**Galactokinase (GAL1) in Arabidopsis thaliana**

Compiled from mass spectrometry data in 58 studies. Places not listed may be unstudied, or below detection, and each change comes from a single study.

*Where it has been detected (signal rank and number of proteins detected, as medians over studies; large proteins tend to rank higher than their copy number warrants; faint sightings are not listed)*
mature pollen  no. 540 of 3700 (1 study)
cell suspension culture  no. 700 of 4800 (1 study)
dry seed  no. 640 of 2800 (1 study)
root  no. 1100 of 5700 (6 studies, 660 to 1800)
shoot  no. 1200 of 4400 (5 studies, 930 to 1700)
whole plant  no. 1300 of 4600 (5 studies, 660 to 2700)
leaf epidermis (Arabidopsis thaliana with Fusarium graminearum)  no. 1100 of 3600 (1 study)
seed  no. 1300 of 4400 (2 studies, 660 to 1900)
seedling  no. 1300 of 4200 (18 studies, middle half 1100 to 1400)
leaf epidermis  no. 1200 of 3700 (1 study)
rosette  no. 1300 of 3800 (3 studies, 1000 to 1500)
leaf  no. 1100 of 2800 (11 studies, middle half 840 to 1200)
cultured cells  no. 1500 of 3500 (3 studies, 970 to 2000)
embryo  no. 1200 of 1900 (1 study)
seedling (Arabidopsis thaliana with Actinacidiphila cocklensis)  no. 1400 of 2400 (1 study)
seedling (Arabidopsis thaliana with Actinacidiphila bryophytorum)  no. 1400 of 2400 (1 study)

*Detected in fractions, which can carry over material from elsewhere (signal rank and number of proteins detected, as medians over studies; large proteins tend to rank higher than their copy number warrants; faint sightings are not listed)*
cell suspension culture, soluble fraction  no. 300 of 6000 (1 study)
hypocotyl, cytosol  no. 220 of 2900 (1 study)
cotyledon, soluble fraction  no. 500 of 1800 (1 study)
seed, monosomes  no. 1300 of 6300 (1 study)
seed, polysomes  no. 1600 of 5300 (1 study)

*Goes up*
rosette leaves of hydroponically grown Arabidopsis thaliana Col-0 plants; simultaneous copper and iron deficiency vs control: 1.6x (n=4)
whole Arabidopsis thaliana plants; var1-1 mutant vs wild type, under cold stress at 12 °C: 1.7x (n=3)
Arabidopsis thaliana plants; carbon starvation vs control with carbon, in atg7 knockout: 1.6x (n=4)
Arabidopsis thaliana plants; carbon starvation vs control with carbon, in atg8 nine-gene mutant: 1.7x (n=4)

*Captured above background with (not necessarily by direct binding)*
anti-GFP pull-downs from leaves of adult Arabidopsis thaliana plants inoculated with Pseudomonas syringae pv. tomato DC3000 hrcC-; YFP-RH3 pull-down vs untransformed control, Pst DC3000 hrcC- inoculated: 5.3x (n=3)
anti-GFP pull-downs from three-week-old Arabidopsis thaliana plants; SWP73A-YFP pull-down vs YFP-only control: 3x (n=6)